## Mat2b – Methionine adenosyltransferase 2 subunit beta, Mus musculus (entries 1 to 188 of 376)

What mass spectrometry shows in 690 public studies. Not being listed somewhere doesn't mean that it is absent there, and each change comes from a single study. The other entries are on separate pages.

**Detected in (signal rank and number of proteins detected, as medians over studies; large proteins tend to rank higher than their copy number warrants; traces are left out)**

• late 1-cell embryo: rank 370 of 5200 (2 studies, 290 to 440)
• MII oocytes: rank 370 of 3800 (4 studies, 220 to 550)
• germinal vesicle oocytes: rank 380 of 3800 (2 studies, 360 to 390)
• E0771 cells: rank 480 of 6000 (1 study)
• late 2-cell embryo: rank 480 of 5200 (2 studies, 430 to 520)
• oocytes: rank 370 of 2800 (6 studies, 180 to 530)
• gastruloids: rank 530 of 5000 (1 study)
• full-grown oocytes: rank 480 of 3200 (2 studies, 380 to 580)
• metaphase II oocytes: rank 350 of 1600 (1 study)
• ML-1 cells: rank 780 of 7000 (1 study)
• hepatoma cells: rank 930 of 8600 (1 study)
• mini-oocytes: rank 810 of 6000 (1 study)
• cardiac outflow tract: rank 820 of 6200 (1 study)
• embryo: rank 760 of 5400 (2 studies, 270 to 1300)
• neuroblastoma tumor: rank 950 of 8200 (2 studies, 710 to 1200)
• intestinal crypts: rank 670 of 4100 (1 study)
• calvarial osteoblasts: rank 740 of 4800 (1 study)
• mast cells: rank 880 of 6600 (1 study)
• midbrain: rank 780 of 5100 (1 study)
• muscle stem cells: rank 830 of 5900 (2 studies, 670 to 1000)
• pluripotent stem cells: rank 920 of 7000 (1 study)
• forebrain excitatory neurons: rank 770 of 4700 (1 study)
• 2-cell embryo: rank 490 of 1800 (2 studies, 430 to 560)
• morula: rank 570 of 2400 (4 studies, 390 to 810)
• 1-cell embryo: rank 520 of 2000 (2 studies, 380 to 660)
• blood progenitor cells: rank 1100 of 8300 (1 study)
• glomeruli: rank 1200 of 9700 (1 study)
• CGR8 cells: rank 940 of 6000 (1 study)
• microglia: rank 980 of 6000 (9 studies, middle half 840 to 1400)
• brain interstitial fluid: rank 290 of 510 (1 study)
• embryonic stem cells: rank 910 of 4900 (26 studies, middle half 750 to 1200)
• frontal cortex: rank 950 of 5400 (2 studies, 910 to 1000)
• oocytes and preimplantation embryos: rank 670 of 2600 (1 study)
• peritoneal macrophages: rank 1100 of 6800 (1 study)
• neural progenitor cells: rank 900 of 4600 (2 studies, 560 to 1200)
• 8-cell embryo: rank 580 of 1900 (4 studies, 370 to 840)
• 4-cell embryo: rank 550 of 1700 (4 studies, 360 to 680)
• AML12 cells: rank 850 of 4100 (3 studies, 680 to 1200)
• hematopoietic stem cells: rank 930 of 4900 (2 studies, 810 to 1100)
• spleen T cells: rank 780 of 3300 (1 study)
• preMegE bone marrow progenitors: rank 880 of 4200 (1 study)
• hematopoietic progenitor cells: rank 1100 of 6600 (1 study)
• pancreatic cancer organoids: rank 980 of 5100 (1 study)
• quadriceps muscle: rank 900 of 4200 (2 studies, 650 to 1100)
• visceral adipose tissue: rank 1100 of 6300 (2 studies, 570 to 1600)
• thymus: rank 1200 of 7800 (3 studies, 1200 to 1400)
• subcutaneous adipose tissue: rank 1100 of 6200 (2 studies, 750 to 1500)
• NSC-34 cells: rank 1100 of 6300 (1 study)
• preCFU-E bone marrow progenitors: rank 950 of 4400 (1 study)
• immortalized bone marrow-derived macrophages: rank 950 of 4400 (5 studies, 760 to 2000)
• head: rank 1100 of 5800 (1 study)
• somites: rank 1300 of 7500 (1 study)
• anterior presomitic mesoderm: rank 1300 of 7500 (1 study)
• inhibitory forebrain neurons: rank 920 of 3800 (1 study)
• marginal zone B cells: rank 1100 of 4900 (1 study)
• splenic marginal zone B cells: rank 1100 of 4900 (1 study)
• spermatocytes: rank 1300 of 7000 (1 study)
• astrocytes: rank 1300 of 6800 (2 studies, 1200 to 1300)
• pancreas: rank 1300 of 7000 (3 studies, 1100 to 1600)
• small cell lung cancer cells: rank 1200 of 5700 (1 study)
• N9 microglia: rank 1200 of 6300 (1 study)
• IMG microglial cells: rank 1400 of 7800 (2 studies)
• retinal progenitor cells: rank 1100 of 4700 (1 study)
• dorsal root ganglion: rank 1500 of 8800 (2 studies, 1300 to 1700)
• leukemia stem cells: rank 1200 of 6100 (2 studies, 1000 to 1500)
• spinal cord neural stem cells: rank 1200 of 5400 (1 study)
• pancreatic epithelial cells: rank 1200 of 5400 (1 study)
• neocortex: rank 1200 of 5100 (1 study)
• posterior presomitic mesoderm: rank 1400 of 7400 (1 study)
• sciatic nerve: rank 1300 of 6400 (5 studies, 1200 to 1800)
• tibialis anterior muscle: rank 890 of 3000 (1 study)
• B16-F10 cells: rank 1400 of 7400 (1 study)
• forearm bone: rank 1300 of 6400 (1 study)
• Hepa 1-6 cells: rank 1300 of 6100 (2 studies, 1100 to 1500)
• lung adenocarcinoma cells: rank 1200 of 5500 (1 study)
• BV-2 cells: rank 1300 of 6000 (5 studies, 790 to 1700)
• cortex: rank 1100 of 4200 (3 studies, 610 to 1300)
• colon (Mus musculus with Citrobacter rodentium): rank 1200 of 4700 (1 study)
• femur: rank 1300 of 6200 (1 study)
• olfactory bulb: rank 1000 of 3600 (3 studies, 1000 to 2000)
• kidney tubules: rank 1300 of 6100 (2 studies, 1300 to 1400)
• striatum: rank 1300 of 5400 (8 studies, middle half 1200 to 1700)
• jejunum: rank 1300 of 5400 (3 studies, 920 to 1500)
• activated B cells: rank 1600 of 7800 (2 studies, 1300 to 1800)
• hypothalamus: rank 1400 of 6200 (6 studies, 970 to 2500)
• Neuro-2a cells: rank 1300 of 5200 (4 studies, 730 to 1700)
• AML cells: rank 1300 of 5600 (1 study)
• neural stem cells: rank 1100 of 4000 (3 studies)
• Hoxb8-derived macrophages: rank 1300 of 5100 (2 studies, 940 to 1600)
• Ba/F3 cells: rank 1300 of 4900 (3 studies, 1200 to 1300)
• adipose tissue: rank 1500 of 6500 (1 study)
• blastocyst: rank 1200 of 4300 (4 studies, 910 to 1700)
• RAW264.7 cells: rank 1300 of 5300 (3 studies, 1200 to 1700)
• CD4+ T cells: rank 1400 of 6100 (9 studies, middle half 1100 to 1700)
• pelvis: rank 1400 of 6100 (1 study)
• cultured microglia: rank 1500 of 7000 (1 study)
• CD8+ T cells: rank 1500 of 6500 (14 studies, middle half 1200 to 1600)
• spleen: rank 1500 of 6300 (12 studies, middle half 1100 to 1800)
• tenocytes: rank 1400 of 6200 (1 study)
• peripheral nerve: rank 1000 of 2900 (1 study)
• splenic red pulp macrophages: rank 1500 of 6400 (1 study)
• ovary: rank 1500 of 6900 (2 studies, 1300 to 1700)
• bone marrow-derived macrophages: rank 1400 of 5600 (10 studies, middle half 1200 to 1500)
• brown adipose tissue: rank 1300 of 4600 (9 studies, middle half 1200 to 1600)
• cortical thymic epithelial cells: rank 1000 of 2900 (1 study)
• spleen B cells: rank 1400 of 5900 (2 studies, 1400 to 1500)
• BMA3.1A7 cells: rank 1400 of 5500 (1 study)
• primary myoblasts: rank 1400 of 5000 (2 studies, 480 to 2200)
• glomerulus: rank 1400 of 5100 (4 studies, 1300 to 2000)
• LSK hematopoietic stem and progenitor cells: rank 740 of 1500 (1 study)
• forebrain: rank 1300 of 4700 (2 studies, 1100 to 1500)
• primary neurons: rank 1800 of 9200 (1 study)
• NCU10K cells: rank 1200 of 3600 (1 study)
• naive CD4+ T cells: rank 1200 of 3800 (3 studies, 1100 to 1400)
• Paneth cells (Mus musculus with Salmonella enterica): rank 1300 of 4600 (1 study)
• peritoneal mast cells: rank 1400 of 4700 (1 study)
• pericytes: rank 1400 of 5000 (1 study)
• epididymal white adipose tissue: rank 1500 of 5500 (4 studies, 1400 to 1900)
• thalamus: rank 1900 of 8800 (1 study)
• mammary tumor cells: rank 1000 of 2800 (2 studies, 1000 to 1100)
• colonic mucus: rank 770 of 1500 (1 study)
• nucleus pulposus: rank 1300 of 4300 (1 study)
• induced regulatory T cells: rank 1200 of 3800 (1 study)
• Paneth cells: rank 1400 of 4600 (1 study)
• iKras PDAC cells: rank 1400 of 5100 (1 study)
• kidney glomerulus: rank 1900 of 8800 (1 study)
• lung fibroblasts: rank 1700 of 7100 (1 study)
• activated splenocytes: rank 1400 of 5000 (1 study)
• cecum: rank 1300 of 4200 (1 study)
• Hoxb8 progenitor cells: rank 1400 of 4800 (1 study)
• cytotoxic T cells: rank 1700 of 6600 (5 studies, 1300 to 2000)
• spinal cord macrophages: rank 1900 of 8400 (1 study)
• subcutaneous white adipose tissue: rank 1600 of 6100 (3 studies, 970 to 2800)
• bone marrow pro/pre-B cells: rank 1300 of 4200 (1 study)
• pre-B cells: rank 1100 of 3000 (2 studies, 870 to 1400)
• bone marrow: rank 1600 of 6200 (3 studies, 1500 to 2400)
• colon: rank 1200 of 3300 (12 studies, middle half 1200 to 1500)
• C2C12 cells: rank 1600 of 6100 (2 studies, 1400 to 1900)
• paw skin: rank 1800 of 6900 (2 studies, 1700 to 1800)
• distal colon: rank 1600 of 6000 (1 study)
• macrophages: rank 1600 of 5500 (2 studies, 1400 to 1700)
• embryonic fibroblasts: rank 1600 of 5900 (22 studies, middle half 1400 to 2000)
• T cells: rank 1500 of 5100 (4 studies, 810 to 1800)
• cortical cultures (Mus musculus with Human alphaherpesvirus 1): rank 1400 of 4100 (1 study)
• NIH-3T3 cells: rank 1400 of 4300 (9 studies, middle half 920 to 1700)
• gastrocnemius muscle: rank 1300 of 3800 (4 studies, 600 to 1500)
• dentate gyrus: rank 1300 of 3800 (2 studies, 1100 to 1500)
• hippocampal neurons: rank 1800 of 7300 (2 studies, 1400 to 2300)
• podocytes: rank 1600 of 5500 (2 studies, 1500 to 1700)
• brain: rank 1500 of 5000 (42 studies, middle half 1300 to 1900)
• thoracic aorta: rank 1900 of 7900 (1 study)
• embryonic cerebral cortex: rank 1700 of 6200 (2 studies)
• cortical astrocytes: rank 1800 of 6500 (1 study)
• rectus femoris muscle: rank 1100 of 2700 (1 study)
• reticulocytes: rank 980 of 2000 (1 study)
• hippocampus: rank 1500 of 4400 (39 studies, middle half 1200 to 1900)
• pancreatic cancer cells: rank 1900 of 7100 (1 study)
• intestinal organoids: rank 1500 of 4600 (3 studies, 680 to 1600)
• proximal colon: rank 1700 of 5900 (1 study)
• cancer-associated fibroblasts: rank 1700 of 5500 (1 study)
• muscle: rank 1300 of 3500 (2 studies, 1100 to 1500)
• reprogrammed hepatocytes: rank 1400 of 3800 (1 study)
• retina: rank 1500 of 4500 (11 studies, middle half 1300 to 1600)
• corpus callosum: rank 1600 of 5100 (2 studies, 1400 to 1800)
• natural killer cells: rank 1500 of 4600 (2 studies, 1100 to 2000)
• cerebral cortex: rank 1500 of 4500 (15 studies, middle half 1100 to 1700)
• right atrium: rank 1700 of 5500 (2 studies, 1400 to 1900)
• heart left ventricle: rank 1500 of 4200 (3 studies, 1200 to 2200)
• lung neutrophils: rank 1500 of 4200 (1 study)
• bEnd.3 cells: rank 1700 of 5300 (2 studies, 1500 to 1900)
• cortical cultures: rank 1500 of 4200 (1 study)
• fetal liver HSPCs: rank 1400 of 3800 (1 study)
• kidney: rank 1600 of 5100 (25 studies, middle half 1400 to 1800)
• T-cell blasts: rank 1500 of 4100 (1 study)
• left atrium: rank 1700 of 5300 (2 studies, 1500 to 1900)
• cerebellum: rank 1700 of 5500 (9 studies, middle half 1500 to 1800)
• cardiomyocytes: rank 1500 of 3900 (2 studies, 1000 to 1900)
• peritoneal exudate cells: rank 1600 of 4700 (1 study)
• tail tendon: rank 1100 of 2300 (1 study)
• embryo head: rank 2100 of 7400 (1 study)
• left ventricle: rank 1700 of 4900 (4 studies, 1400 to 2400)
• preosteoclasts: rank 1800 of 5600 (1 study)
• skin fibroblasts: rank 1800 of 5400 (1 study)
• intestinal epithelial cells: rank 2100 of 7300 (1 study)
• liver endothelial cells: rank 1600 of 4100 (1 study)
• Hoxb8-FL cells: rank 1200 of 2600 (1 study)
• MIN6 cells: rank 1800 of 5600 (2 studies, 1500 to 2200)
• liver: rank 1800 of 5100 (76 studies, middle half 1500 to 2100)